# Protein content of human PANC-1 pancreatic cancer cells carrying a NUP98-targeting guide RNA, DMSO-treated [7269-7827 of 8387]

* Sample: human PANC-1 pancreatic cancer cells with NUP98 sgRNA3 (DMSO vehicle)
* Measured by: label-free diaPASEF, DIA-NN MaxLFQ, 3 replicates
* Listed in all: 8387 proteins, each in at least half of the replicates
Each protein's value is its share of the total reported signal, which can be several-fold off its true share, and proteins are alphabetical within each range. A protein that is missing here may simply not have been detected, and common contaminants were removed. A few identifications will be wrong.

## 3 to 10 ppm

| symbol | protein |
| --- | --- |
| ABCA2 | ATP-binding cassette sub-family A member 2 |
| ABL1 | Tyrosine-protein kinase ABL1 |
| ACE | Angiotensin-converting enzyme |
| ACTMAP | Actin maturation protease |
| ADAMTS15 | A disintegrin and metalloproteinase with thrombospondin motifs 15 |
| ADARB1 | Double-stranded RNA-specific editase 1 |
| ADAT3 | Probable inactive tRNA-specific adenosine deaminase-like protein 3 |
| ADGRG2 | Adhesion G-protein coupled receptor G2 |
| ADIRF | Adipogenesis regulatory factor |
| ADPRM | Manganese-dependent ADP-ribose/CDP-alcohol diphosphatase |
| AEBP2 | Zinc finger protein AEBP2 |
| AGPAT3 | 1-acyl-sn-glycerol-3-phosphate acyltransferase gamma |
| AGTPBP1 | Cytosolic carboxypeptidase 1 |
| AKR7A3 | Aldo-keto reductase family 7 member A3 |
| ALDH1L2 | Mitochondrial 10-formyltetrahydrofolate dehydrogenase |
| ALDH6A1 | Methylmalonate-semialdehyde/malonate-semialdehyde dehydrogenase [acylating], mitochondrial |
| AMMECR1L | AMMECR1-like protein |
| ANK3 | Ankyrin-3 |
| APBB1 | Amyloid beta precursor protein binding family B member 1 |
| APLF | Aprataxin and PNK-like factor |
| APLP1 | Amyloid beta precursor like protein 1 |
| ARHGAP11A | Rho GTPase-activating protein 11A |
| ARHGAP24 | Rho GTPase-activating protein 24 |
| ARHGAP31 | Rho GTPase-activating protein 31 |
| ARHGAP42 | Rho GTPase-activating protein 42 |
| ARID4A | AT-rich interactive domain-containing protein 4A |
| ARL5A | ADP-ribosylation factor-like protein 5A |
| ARMCX5 | Armadillo repeat-containing X-linked protein 5 |
| ASNSD1 | Asparagine synthetase domain-containing protein 1 |
| ASXL1 | Polycomb group protein ASXL1 |
| ATF2 | Cyclic AMP-dependent transcription factor ATF-2 |
| ATF6 | Cyclic AMP-dependent transcription factor ATF-6 alpha |
| ATN1 | Atrophin-1 |
| B3GNTL1 | Queuosine-tRNA galactosyltransferase |
| B4GALT3 | Beta-1,4-galactosyltransferase 3 |
| B4GALT6 | Beta-1,4-galactosyltransferase 6 |
| B9D1 | B9 domain-containing protein 1 |
| BAHCC1 | BAH and coiled-coil domain-containing protein 1 |
| BBS2 | BBSome complex member BBS2 |
| BCAS1 | Breast carcinoma-amplified sequence 1 |
| BEGAIN | Brain-enriched guanylate kinase-associated protein |
| BICRA | BRD4-interacting chromatin-remodeling complex-associated protein |
| BLZF1 | Golgin-45 |
| BMPR2 | Bone morphogenetic protein receptor type-2 |
| BRI3 | Membrane protein BRI3 |
| BTRC | F-box/WD repeat-containing protein 1A |
| C2CD2 | C2 domain-containing protein 2 |
| C2CD4C | C2 calcium-dependent domain-containing protein 4C |
| C2orf42 | Uncharacterized protein C2orf42 |
| C8orf76 | Uncharacterized protein C8orf76 |
| C9orf72 | Guanine nucleotide exchange factor C9orf72 |
| CA5B | Carbonic anhydrase 5B, mitochondrial |
| CABIN1 | Calcineurin-binding protein cabin-1 |
| CAMK1D | Calcium/calmodulin-dependent protein kinase type 1D |
| CAMSAP1 | Calmodulin-regulated spectrin-associated protein 1 |
| CARD10 | Caspase recruitment domain-containing protein 10 |
| CARD8 | Caspase recruitment domain-containing protein 8 |
| CASP8AP2 | CASP8-associated protein 2 |
| CASP9 | Caspase-9 |
| CASTOR1 | Cytosolic arginine sensor for mTORC1 subunit 1 |
| CCDC102A | Coiled-coil domain-containing protein 102A |
| CCDC138 | Coiled-coil domain-containing protein 138 |
| CCDC61 | Centrosomal protein CCDC61 |
| CCDC71 | Coiled-coil domain-containing protein 71 |
| CCDC8 | Coiled-coil domain-containing protein 8 |
| CCDC88C | Protein Daple |
| CCHCR1 | Coiled-coil alpha-helical rod protein 1 |
| CCNT2 | Cyclin-T2 |
| CDC37L1 | Hsp90 co-chaperone Cdc37-like 1 |
| CDC42EP2 | Cdc42 effector protein 2 |
| CDC42SE1 | CDC42 small effector protein 1 |
| CDC6 | Cell division control protein 6 homolog |
| CDCA4 | Cell division cycle-associated protein 4 |
| CDKN1B | Cyclin-dependent kinase inhibitor 1B |
| CENPVL3 | Centromere protein V-like protein 3 |
| CEP135 | Centrosomal protein of 135 kDa |
| CEP78 | Centrosomal protein of 78 kDa |
| CHD9 | Chromodomain-helicase-DNA-binding protein 9 |
| CHMP4C | Charged multivesicular body protein 4c |
| CITED2 | Cbp/p300-interacting transactivator 2 |
| CLCN4 | H(+)/Cl(-) exchange transporter 4 |
| CLCN6 | H(+)/Cl(-) exchange transporter 6 |
| CLDND1 | Claudin domain-containing protein 1 |
| CLUAP1 | Clusterin-associated protein 1 |
| CNTNAP3B | Contactin-associated protein-like 3B |
| COA8 | Cytochrome c oxidase assembly factor 8 |
| COL9A3 | Collagen alpha-3(IX) chain |
| COP1 | E3 ubiquitin-protein ligase COP1 |
| CORO6 | Coronin-6 |
| COX10 | Protoheme IX farnesyltransferase, mitochondrial |
| CPEB1 | Cytoplasmic polyadenylation element-binding protein 1 |
| CPM | Carboxypeptidase M |
| CTF1 | Cardiotrophin-1 |
| CTNNBIP1 | Beta-catenin-interacting protein 1 |
| CYP27A1 | Sterol 26-hydroxylase, mitochondrial |
| CYTH3 | Cytohesin-3 |
| DAB2IP | Disabled homolog 2-interacting protein |
| DAP | Death-associated protein 1 |
| DBF4 | Protein DBF4 homolog A |
| DCAF12 | DDB1- and CUL4-associated factor 12 |
| DCAF15 | DDB1- and CUL4-associated factor 15 |
| DCBLD1 | Discoidin, CUB and LCCL domain-containing protein 1 |
| DCBLD2 | Discoidin, CUB and LCCL domain-containing protein 2 |
| DDR1 | Epithelial discoidin domain-containing receptor 1 |
| DENND11 | DENN domain-containing protein 11 |
| DENND4B | DENN domain-containing protein 4B |
| DEPDC1 | DEP domain-containing protein 1A |
| DFFB | DNA fragmentation factor subunit beta |
| DGAT1 | Diacylglycerol O-acyltransferase 1 |
| DHDDS | Dehydrodolichyl diphosphate synthase complex subunit DHDDS |
| DHRSX | Polyprenol dehydrogenase |
| DIS3L | DIS3-like exonuclease 1 |
| DLL3 | Delta-like protein 3 |
| DMWD | Dystrophia myotonica WD repeat-containing protein |
| DNAJA4 | DnaJ homolog subfamily A member 4 |
| DNAJC24 | DnaJ homolog subfamily C member 24 |
| DOCK4 | Dedicator of cytokinesis protein 4 |
| DOCK6 | Dedicator of cytokinesis protein 6 |
| DOP1A | Protein DOP1A |
| DPP8 | Dipeptidyl peptidase 8 |
| DPY19L4 | Probable C-mannosyltransferase DPY19L4 |
| DTD2 | D-aminoacyl-tRNA deacylase 2 |
| DUS4L | tRNA-dihydrouridine(20a/20b) synthase [NAD(P)+]-like |
| DUSP14 | Dual specificity protein phosphatase 14 |
| E2F6 | Transcription factor E2F6 |
| E2F8 | Transcription factor E2F8 |
| E4F1 | Transcription factor E4F1 |
| EDEM2 | ER degradation-enhancing alpha-mannosidase-like protein 2 |
| EGFL7 | Epidermal growth factor-like protein 7 |
| EME1 | Structure-specific endonuclease subunit EME1 |
| ENOX2 | Ecto-NOX disulfide-thiol exchanger 2 |
| ENTPD7 | Ectonucleoside triphosphate diphosphohydrolase 7 |
| EPM2AIP1 | EPM2A-interacting protein 1 |
| EPS8L1 | Epidermal growth factor receptor kinase substrate 8-like protein 1 |
| ERCC8 | DNA excision repair protein ERCC-8 |
| ETV3 | ETS translocation variant 3 |
| EXO1 | Exonuclease 1 |
| EXT1 | Exostosin-1 |
| F2R | Proteinase-activated receptor 1 |
| FADS3 | Fatty acid desaturase 3 |
| FAM110A | Protein FAM110A |
| FAM117B | Protein FAM117B |
| FAM135A | Protein FAM135A |
| FAM185A | Protein FAM185A |
| FAM193A | Protein FAM193A |
| FAM200C | Protein FAM200C |
| FAM204A | Protein FAM204A |
| FAM210B | Protein FAM210B, mitochondrial |
| FANCB | Fanconi anemia group B protein |
| FANCE | Fanconi anemia group E protein |
| FANCL | E3 ubiquitin-protein ligase FANCL |
| FASTK | Fas-activated serine/threonine kinase |
| FAT4 | Protocadherin Fat 4 |
| FBRSL1 | Fibrosin-1-like protein |
| FBXL4 | F-box/LRR-repeat protein 4 |
| FBXO5 | F-box only protein 5 |
| FBXW4 | F-box/WD repeat-containing protein 4 |
| FBXW5 | F-box/WD repeat-containing protein 5 |
| FEM1A | Protein fem-1 homolog A |
| FERMT1 | Fermitin family homolog 1 |
| FGD1 | FYVE, RhoGEF and PH domain-containing protein 1 |
| FGD4 | FYVE, RhoGEF and PH domain-containing protein 4 |
| FGD6 | FYVE, RhoGEF and PH domain-containing protein 6 |
| FIBCD1 | Fibrinogen C domain-containing protein 1 |
| FKBP7 | Peptidyl-prolyl cis-trans isomerase FKBP7 |
| FN1 | Fibronectin |
| FNIP1 | Folliculin-interacting protein 1 |
| FOXF2 | Forkhead box protein F2 |
| FOXJ2 | Forkhead box protein J2 |
| FOXP4 | Forkhead box protein P4 |
| FRMD4A | FERM domain-containing protein 4A |
| FRS2 | Fibroblast growth factor receptor substrate 2 |
| FZR1 | Fizzy-related protein homolog |
| G2E3 | G2/M phase-specific E3 ubiquitin-protein ligase |
| GATA2 | Endothelial transcription factor GATA-2 |
| GBA2 | Non-lysosomal glucosylceramidase |
| GJC1 | Gap junction gamma-1 protein |
| GK5 | Glycerol kinase 5 |
| GNPTAB | N-acetylglucosamine-1-phosphotransferase subunits alpha/beta |
| GORAB | RAB6-interacting golgin |
| GPAM | Glycerol-3-phosphate acyltransferase 1, mitochondrial |
| GPC6 | Glypican-6 |
| GRAMD4 | GRAM domain-containing protein 4 |
| GTF2IRD1 | General transcription factor II-I repeat domain-containing protein 1 |
| GTF3A | Transcription factor IIIA |
| GTF3C6 | General transcription factor 3C polypeptide 6 |
| HDAC10 | Polyamine deacetylase HDAC10 |
| HELB | DNA helicase B |
| HEMK1 | MTRF1L release factor glutamine methyltransferase |
| HOXC8 | Homeobox protein Hox-C8 |
| HSF2 | Heat shock factor protein 2 |
| HSPBAP1 | HSPB1-associated protein 1 |
| HTRA1 | Serine protease HTRA1 |
| HYKK | Hydroxylysine kinase |
| HYLS1 | Centriolar and ciliogenesis-associated protein HYLS1 |
| ICA1L | Islet cell autoantigen 1-like protein |
| IDUA | Alpha-L-iduronidase |
| IFNGR1 | Interferon gamma receptor 1 |
| IFT70B | Intraflagellar transport protein 70B |
| IGFBP4 | Insulin-like growth factor-binding protein 4 |
| IL10RB | Interleukin-10 receptor subunit beta |
| ILRUN | Protein ILRUN |
| IMMP2L | Mitochondrial inner membrane protease subunit 2 |
| IPMK | Inositol polyphosphate multikinase |
| IRAK3 | Interleukin-1 receptor-associated kinase 3 |
| IRF5 | Interferon regulatory factor 5 |
| IRS2 | Insulin receptor substrate 2 |
| ITFG2 | KICSTOR complex protein ITFG2 |
| ITPKA | Inositol-trisphosphate 3-kinase A |
| ITPKC | Inositol-trisphosphate 3-kinase C |
| ITPRIPL2 | Inositol 1,4,5-trisphosphate receptor-interacting protein-like 2 |
| JMJD4 | 2-oxoglutarate and iron-dependent oxygenase JMJD4 |
| JMY | Junction-mediating and -regulatory protein |
| KANSL3 | KAT8 regulatory NSL complex subunit 3 |
| KAT14 | Cysteine-rich protein 2-binding protein |
| KATNB1 | Katanin p80 WD40 repeat-containing subunit B1 |
| KATNBL1 | KATNB1-like protein 1 |
| KATNIP | Katanin-interacting protein |
| KCNK6 | Potassium channel subfamily K member 6 |
| KCNN4 | Intermediate conductance calcium-activated potassium channel protein 4 |
| KDM8 | Bifunctional peptidase and arginyl-hydroxylase JMJD5 |
| KHNYN | Protein KHNYN |
| KIAA0586 | Protein TALPID3 |
| KIF3C | Kinesin-like protein KIF3C |
| KIF5A | Kinesin heavy chain isoform 5A |
| KLF13 | Krueppel-like factor 13 |
| KLHDC10 | Kelch domain-containing protein 10 |
| KLHDC2 | Kelch domain-containing protein 2 |
| KLHL12 | Kelch-like protein 12 |
| KLHL36 | Kelch-like protein 36 |
| KPNA5 | Importin subunit alpha-6 |
| LCORL | Ligand-dependent nuclear receptor corepressor-like protein |
| LIMK2 | LIM domain kinase 2 |
| LIN28B | Protein lin-28 homolog B |
| LIPE | Hormone-sensitive lipase |
| LONRF2 | LON peptidase N-terminal domain and RING finger protein 2 |
| LPAR2 | Lysophosphatidic acid receptor 2 |
| LRP10 | Low-density lipoprotein receptor-related protein 10 |
| LRP6 | Low-density lipoprotein receptor-related protein 6 |
| LRRC46 | Leucine-rich repeat-containing protein 46 |
| LRRC8B | Volume-regulated anion channel subunit LRRC8B |
| LTBP3 | Latent-transforming growth factor beta-binding protein 3 |
| LYSMD1 | LysM and putative peptidoglycan-binding domain-containing protein 1 |
| LZTS2 | Leucine zipper putative tumor suppressor 2 |
| MAF1 | Repressor of RNA polymerase III transcription MAF1 homolog |
| MAML1 | Mastermind-like protein 1 |
| MANBA | Beta-mannosidase |
| MAP1A | Microtubule-associated protein 1A |
| MAP2K6 | Dual specificity mitogen-activated protein kinase kinase 6 |
| MAP9 | Microtubule-associated protein 9 |
| MAPK11 | Mitogen-activated protein kinase 11 |
| MAPK12 | Mitogen-activated protein kinase 12 |
| MAPK6 | Mitogen-activated protein kinase 6 |
| MARCHF7 | E3 ubiquitin-protein ligase MARCHF7 |
| MARVELD2 | MARVEL domain-containing protein 2 |
| MBTPS2 | Membrane-bound transcription factor site-2 protease |
| MCEE | Methylmalonyl-CoA epimerase, mitochondrial |
| MCM8 | DNA helicase MCM8 |
| MEAF6 | Chromatin modification-related protein MEAF6 |
| METTL17 | Ribosome assembly protein METTL17, mitochondrial |
| METTL18 | Histidine protein methyltransferase 1 homolog |
| METTL21A | Protein N-lysine methyltransferase METTL21A |
| METTL25 | Probable methyltransferase-like protein 25 |
| METTL8 | tRNA N(3)-cytidine methyltransferase METTL8, mitochondrial |
| MEX3A | RNA-binding protein MEX3A |
| MFSD5 | Molybdate-anion transporter |
| MIB2 | E3 ubiquitin-protein ligase MIB2 |
| MIER2 | Mesoderm induction early response protein 2 |
| MIER3 | Mesoderm induction early response protein 3 |
| MIGA2 | Mitoguardin 2 |
| MLH3 | DNA mismatch repair protein Mlh3 |
| MLLT10 | Protein AF-10 |
| MLX | Max-like protein X |
| MMP14 | Matrix metalloproteinase-14 |
| MND1 | Meiotic nuclear division protein 1 homolog |
| MRNIP | MRN complex-interacting protein |
| MSL2 | E3 ubiquitin-protein ligase MSL2 |
| MSX2 | Homeobox protein MSX-2 |
| MT-ND4 | NADH-ubiquinone oxidoreductase chain 4 |
| MTERF1 | Transcription termination factor 1, mitochondrial |
| MTFR2 | Mitochondrial fission regulator 2 |
| MTRFR | Mitochondrial translation release factor in rescue |
| NABP1 | SOSS complex subunit B2 |
| NAT9 | Alpha/beta-tubulin-N-acetyltransferase 9 |
| NBR1 | Next to BRCA1 gene 1 protein |
| NCS1 | Neuronal calcium sensor 1 |
| NEIL2 | Endonuclease 8-like 2 |
| NEK4 | Serine/threonine-protein kinase Nek4 |
| NEK8 | Serine/threonine-protein kinase Nek8 |
| NET1 | Neuroepithelial cell-transforming gene 1 protein |
| NFATC2 | Nuclear factor of activated T-cells, cytoplasmic 2 |
| NFATC3 | Nuclear factor of activated T-cells, cytoplasmic 3 |
| NFE2L1 | Endoplasmic reticulum membrane sensor NFE2L1 |
| NFKBIA | NF-kappa-B inhibitor alpha |
| NMRK1 | Nicotinamide riboside kinase 1 |
| NOL4L | Nucleolar protein 4-like |
| NOMO1 | BOS complex subunit NOMO1 |
| NPAS2 | Neuronal PAS domain-containing protein 2 |
| NPHP4 | Nephrocystin-4 |
| NRG1 | Pro-neuregulin-1, membrane-bound isoform |
| NUAK1 | NUAK family SNF1-like kinase 1 |
| ODF2 | Outer dense fiber protein 2 |
| OGFRL1 | Opioid growth factor receptor-like protein 1 |
| ONECUT3 | One cut domain family member 3 |
| OSBPL7 | Oxysterol-binding protein-related protein 7 |
| OXLD1 | Oxidoreductase-like domain-containing protein 1 |
| PALM | Paralemmin-1 |
| PAM | Peptidyl-glycine alpha-amidating monooxygenase |
| PAN3 | PAN2-PAN3 deadenylation complex subunit PAN3 |
| PAQR4 | Progestin and adipoQ receptor family member 4 |
| PATZ1 | POZ-, AT hook-, and zinc finger-containing protein 1 |
| PCGF2 | Polycomb group RING finger protein 2 |
| PCGF3 | Polycomb group RING finger protein 3 |
| PDE10A | cAMP and cAMP-inhibited cGMP 3',5'-cyclic phosphodiesterase 10A |
| PDE8A | High affinity cAMP-specific and IBMX-insensitive 3',5'-cyclic phosphodiesterase 8A |
| PDK2 | [Pyruvate dehydrogenase (acetyl-transferring)] kinase isozyme 2, mitochondrial |
| PEAR1 | Platelet endothelial aggregation receptor 1 |
| PER1 | Period circadian protein homolog 1 |
| PEX7 | Peroxisomal targeting signal 2 receptor |
| PFKFB3 | 6-phosphofructo-2-kinase/fructose-2,6-bisphosphatase 3 |
| PGAP1 | GPI inositol-deacylase |
| PGAP6 | Post-GPI attachment to proteins factor 6 |
| PHF20 | PHD finger protein 20 |
| PHOSPHO2 | Pyridoxal phosphate phosphatase PHOSPHO2 |
| PIGB | GPI alpha-1,2-mannosyltransferase 3 |
| PIGQ | Phosphatidylinositol N-acetylglucosaminyltransferase subunit Q |
| PIK3R3 | Phosphatidylinositol 3-kinase regulatory subunit gamma |
| PIMREG | Protein PIMREG |
| PIP5K1C | Phosphatidylinositol 4-phosphate 5-kinase type-1 gamma |
| PKN3 | Serine/threonine-protein kinase N3 |
| PLEK2 | Pleckstrin-2 |
| PLEKHH2 | Pleckstrin homology domain-containing family H member 2 |
| PLEKHM1 | Pleckstrin homology domain-containing family M member 1 |
| PLEKHM2 | Pleckstrin homology domain-containing family M member 2 |
| PLPP2 | Phospholipid phosphatase 2 |
| PLSCR3 | Phospholipid scramblase 3 |
| PNMA1 | Paraneoplastic antigen Ma1 |
| PODXL2 | Podocalyxin-like protein 2 |
| POLK | DNA polymerase kappa |
| POLM | DNA-directed DNA/RNA polymerase mu |
| POMT2 | Protein O-mannosyl-transferase 2 |
| PPARG | Peroxisome proliferator-activated receptor gamma |
| PPFIA3 | Liprin-alpha-3 |
| PPP1R13B | Apoptosis-stimulating of p53 protein 1 |
| PPP1R37 | Protein phosphatase 1 regulatory subunit 37 |
| PPP1R3F | Protein phosphatase 1 regulatory subunit 3F |
| PPP2R3B | Serine/threonine-protein phosphatase 2A regulatory subunit B'' subunit beta |
| PPRC1 | Peroxisome proliferator-activated receptor gamma coactivator-related protein 1 |
| PRDM2 | PR domain zinc finger protein 2 |
| PRICKLE3 | Prickle planar cell polarity protein 3 |
| PRIMPOL | DNA-directed primase/polymerase protein |
| PRKCE | Protein kinase C epsilon type |
| PRKD1 | Serine/threonine-protein kinase D1 |
| PROSER1 | Proline and serine-rich protein 1 |
| PRPF40B | Pre-mRNA-processing factor 40 homolog B |
| PSMC3IP | Homologous-pairing protein 2 homolog |
| PSRC1 | Proline/serine-rich coiled-coil protein 1 |
| PTCD2 | Pentatricopeptide repeat-containing protein 2, mitochondrial |
| PTGER4 | Prostaglandin E2 receptor EP4 subtype |
| PTGFRN | Prostaglandin F2 receptor negative regulator |
| PTPN13 | Tyrosine-protein phosphatase non-receptor type 13 |
| PTPN21 | Tyrosine-protein phosphatase non-receptor type 21 |
| PXMP4 | Peroxisomal membrane protein 4 |
| R3HCC1 | R3H and coiled-coil domain-containing protein 1 |
| R3HCC1L | Coiled-coil domain-containing protein R3HCC1L |
| RAB11FIP2 | Rab11 family-interacting protein 2 |
| RAB39A | Ras-related protein Rab-39A |
| RAP1GAP | Rap1 GTPase-activating protein 1 |
| RASGRF2 | Ras-specific guanine nucleotide-releasing factor 2 |
| RBM23 | Probable RNA-binding protein 23 |
| RBM47 | RNA-binding protein 47 |
| RECK | Reversion-inducing cysteine-rich protein with Kazal motifs |
| REEP4 | Receptor expression-enhancing protein 4 |
| REXO5 | RNA exonuclease 5 |
| RFWD3 | E3 ubiquitin-protein ligase RFWD3 |
| RFX3 | Transcription factor RFX3 |
| RFXAP | Regulatory factor X-associated protein |
| RGP1 | RAB6A-GEF complex partner protein 2 |
| RGS12 | Regulator of G-protein signaling 12 |
| RGS3 | Regulator of G-protein signaling 3 |
| RHPN2P1 | Putative rhophilin-2-like protein RHPN2P1 |
| RIC1 | Guanine nucleotide exchange factor subunit RIC1 |
| RILPL2 | RILP-like protein 2 |
| RIPOR3 | RIPOR family member 3 |
| RMDN2 | Regulator of microtubule dynamics protein 2 |
| RMND5B | E3 ubiquitin-protein transferase RMND5B |
| RNASET2 | Ribonuclease T2 |
| RNF10 | E3 ubiquitin-protein ligase RNF10 |
| RNF123 | E3 ubiquitin-protein ligase RNF123 |
| RNF138 | E3 ubiquitin-protein ligase RNF138 |
| RNF168 | E3 ubiquitin-protein ligase RNF168 |
| RNF187 | E3 ubiquitin-protein ligase RNF187 |
| RNF4 | E3 ubiquitin-protein ligase RNF4 |
| RNF6 | E3 ubiquitin-protein ligase RNF6 |
| RNLS | Renalase |
| ROR2 | Tyrosine-protein kinase transmembrane receptor ROR2 |
| RPGRIP1L | Protein fantom |
| RSAD1 | Radical S-adenosyl methionine domain-containing protein 1, mitochondrial |
| RTEL1 | Regulator of telomere elongation helicase 1 |
| RUNDC1 | RUN domain-containing protein 1 |
| RUSC2 | AP-4 complex accessory subunit RUSC2 |
| RWDD2A | RWD domain-containing protein 2A |
| RXRA | Retinoic acid receptor RXR-alpha |
| RXYLT1 | Ribitol-5-phosphate xylosyltransferase 1 |
| S100A1 | Protein S100-A1 |
| S100PBP | S100P-binding protein |
| SAMD8 | Sphingomyelin synthase-related protein 1 |
| SAPCD2 | Suppressor APC domain-containing protein 2 |
| SASH1 | SAM and SH3 domain-containing protein 1 |
| SASS6 | Spindle assembly abnormal protein 6 homolog |
| SAV1 | Protein salvador homolog 1 |
| SDC4 | Syndecan-4 |
| SEC11C | Signal peptidase complex catalytic subunit SEC11C |
| SEMA7A | Semaphorin-7A |
| SENP5 | Sentrin-specific protease 5 |
| SERGEF | Secretion-regulating guanine nucleotide exchange factor |
| SERINC3 | Serine incorporator 3 |
| SESTD1 | SEC14 domain and spectrin repeat-containing protein 1 |
| SETD4 | SET domain-containing protein 4 |
| SETD6 | N-lysine methyltransferase SETD6 |
| SFMBT1 | Scm-like with four MBT domains protein 1 |
| SFXN5 | Sideroflexin-5 |
| SH2B3 | SH2B adapter protein 3 |
| SH3PXD2A | SH3 and PX domain-containing protein 2A |
| SH3RF2 | E3 ubiquitin-protein ligase SH3RF2 |
| SHFL | Shiftless antiviral inhibitor of ribosomal frameshifting protein |
| SHROOM3 | Protein Shroom3 |
| SIMC1 | SUMO-interacting motif-containing protein 1 |
| SIRPA | Tyrosine-protein phosphatase non-receptor type substrate 1 |
| SIRT7 | NAD-dependent protein deacetylase sirtuin-7 |
| SIVA1 | Apoptosis regulatory protein Siva |
| SIX5 | Homeobox protein SIX5 |
| SKIL | Ski-like protein |
| SLC15A4 | Solute carrier family 15 member 4 |
| SLC16A2 | Monocarboxylate transporter 8 |
| SLC19A2 | Thiamine transporter 1 |
| SLC25A21 | Mitochondrial 2-oxodicarboxylate carrier |
| SLC25A46 | Mitochondrial outer membrane protein SLC25A46 |
| SLC27A1 | Long-chain fatty acid transport protein 1 |
| SLC31A1 | High affinity copper uptake protein 1 |
| SLC35B3 | Adenosine 3'-phospho 5'-phosphosulfate transporter 2 |
| SLC9A7 | Sodium/hydrogen exchanger 7 |
| SLIT3 | Slit homolog 3 protein |
| SMCR8 | Guanine nucleotide exchange protein SMCR8 |
| SMOX | Spermine oxidase |
| SMYD4 | Protein-lysine N-methyltransferase SMYD4 |
| SNAPC4 | snRNA-activating protein complex subunit 4 |
| SNCG | Gamma-synuclein |
| SNX21 | Sorting nexin-21 |
| SOX13 | Transcription factor SOX-13 |
| SPPL2B | Signal peptide peptidase-like 2B |
| SPRED1 | Sprouty-related, EVH1 domain-containing protein 1 |
| SPRY2 | Protein sprouty homolog 2 |
| SPRYD3 | SPRY domain-containing protein 3 |
| ST7 | Suppressor of tumorigenicity 7 protein |
| STAP2 | Signal-transducing adaptor protein 2 |
| STARD10 | START domain-containing protein 10 |
| STIL | SCL-interrupting locus protein |
| STK35 | Serine/threonine-protein kinase 35 |
| STK36 | Serine/threonine-protein kinase 36 |
| STOML1 | Stomatin-like protein 1 |
| STRIP2 | Striatin-interacting protein 2 |
| STX3 | Syntaxin-3 |
| STYXL1 | Serine/threonine/tyrosine-interacting-like protein 1 |
| SUV39H2 | Histone-lysine N-methyltransferase SUV39H2 |
| SWI5 | DNA repair protein SWI5 homolog |
| SYDE2 | Rho GTPase-activating protein SYDE2 |
| TAF1C | TATA box-binding protein-associated factor RNA polymerase I subunit C |
| TAF4B | Transcription initiation factor TFIID subunit 4B |
| TANK | TRAF family member-associated NF-kappa-B activator |
| TATDN3 | Deoxyribonuclease TATDN3 |
| TBC1D32 | Protein broad-minded |
| TCF3 | Transcription factor E2-alpha |
| TCHP | Trichoplein keratin filament-binding protein |
| TCTN2 | Tectonic-2 |
| TECPR2 | Tectonin beta-propeller repeat-containing protein 2 |
| TEDC1 | Tubulin epsilon and delta complex protein 1 |
| TERF1 | Telomeric repeat-binding factor 1 |
| TFCP2L1 | Transcription factor CP2-like protein 1 |
| TGFB1 | Transforming growth factor beta-1 proprotein |
| TGFBR1 | TGF-beta receptor type-1 |
| THAP4 | Peroxynitrite isomerase THAP4 |
| THNSL2 | Threonine synthase-like 2 |
| TIAM2 | Rho guanine nucleotide exchange factor TIAM2 |
| TMCO6 | Transmembrane and coiled-coil domain-containing protein 6 |
| TMEM129 | E3 ubiquitin-protein ligase TM129 |
| TMEM147 | BOS complex subunit TMEM147 |
| TMEM186 | Transmembrane protein 186 |
| TMEM242 | Transmembrane protein 242 |
| TMEM248 | Transmembrane protein 248 |
| TMEM267 | Transmembrane protein 267 |
| TMEM44 | Transmembrane protein 44 |
| TMEM67 | Meckelin |
| TMEM94 | Transmembrane protein 94 |
| TMTC4 | Protein O-mannosyl-transferase TMTC4 |
| TNK2 | Activated CDC42 kinase 1 |
| TOB1 | Protein Tob1 |
| TOB2 | Protein Tob2 |
| TOMM40L | Mitochondrial import receptor subunit TOM40B |
| TRIM23 | E3 ubiquitin-protein ligase TRIM23 |
| TRIM37 | E3 ubiquitin-protein ligase TRIM37 |
| TRIM39 | E3 ubiquitin-protein ligase TRIM39 |
| TRIM7 | E3 ubiquitin-protein ligase TRIM7 |
| TSHZ3 | Teashirt homolog 3 |
| TSPAN14 | Tetraspanin-14 |
| TTC39C | Tetratricopeptide repeat protein 39C |
| TTC7A | Tetratricopeptide repeat protein 7A |
| TTLL4 | Tubulin monoglutamylase TTLL4 |
| TULP3 | Tubby-related protein 3 |
| UBE2Q2 | Ubiquitin-conjugating enzyme E2 Q2 |
| UBE3D | E3 ubiquitin-protein ligase E3D |
| UBL3 | Ubiquitin-like protein 3 |
| UBXN2A | UBX domain-containing protein 2A |
| UGCG | Ceramide glucosyltransferase |
| ULK4 | Serine/threonine-protein kinase ULK4 |
| USP30 | Ubiquitin carboxyl-terminal hydrolase 30 |
| USP38 | Ubiquitin carboxyl-terminal hydrolase 38 |
| USP6NL | USP6 N-terminal-like protein |
| USP9Y | Ubiquitin carboxyl-terminal hydrolase 9Y |
| VANGL1 | Vang-like protein 1 |
| VGF | Neurosecretory protein VGF |
| WBP1L | WW domain binding protein 1-like |
| WDFY2 | WD repeat and FYVE domain-containing protein 2 |
| WDR20 | WD repeat-containing protein 20 |
| WDR37 | WD repeat-containing protein 37 |
| WDTC1 | WD and tetratricopeptide repeats protein 1 |
| WIPF1 | WAS/WASL-interacting protein family member 1 |
| WNT5B | Protein Wnt-5b |
| WSB2 | WD repeat and SOCS box-containing protein 2 |
| WT1 | Wilms tumor protein |
| YDJC | Carbohydrate deacetylase |
| ZBED1 | E3 SUMO-protein ligase ZBED1 |
| ZBTB1 | Zinc finger and BTB domain-containing protein 1 |
| ZBTB11 | Zinc finger and BTB domain-containing protein 11 |
| ZBTB33 | Transcriptional regulator Kaiso |
| ZBTB38 | Zinc finger and BTB domain-containing protein 38 |
| ZBTB7B | Zinc finger and BTB domain-containing protein 7B |
| ZCCHC2 | Zinc finger CCHC domain-containing protein 2 |
| ZCCHC7 | Zinc finger CCHC domain-containing protein 7 |
| ZDHHC12 | Palmitoyltransferase ZDHHC12 |
| ZFYVE28 | Lateral signaling target protein 2 homolog |
| ZIC2 | Zinc finger protein ZIC 2 |
| ZMAT3 | Zinc finger matrin-type protein 3 |
| ZMYM6 | Zinc finger MYM-type protein 6 |
| ZNF121 | Zinc finger protein 121 |
| ZNF267 | Zinc finger protein 267 |
| ZNF317 | Zinc finger protein 317 |
| ZNF324 | Zinc finger protein 324A |
| ZNF407 | Zinc finger protein 407 |
| ZNF48 | Zinc finger protein 48 |
| ZNF483 | Zinc finger protein 483 |
| ZNF507 | Zinc finger protein 507 |
| ZNF532 | Zinc finger protein 532 |
| ZNF566 | Zinc finger protein 566 |
| ZNF689 | Zinc finger protein 689 |
| ZNF761 | Zinc finger protein 761 |
| ZNF791 | Zinc finger protein 791 |
| ZNF84 | Zinc finger protein 84 |
| ZRSR2 | U2 small nuclear ribonucleoprotein auxiliary factor 35 kDa subunit-related protein 2 |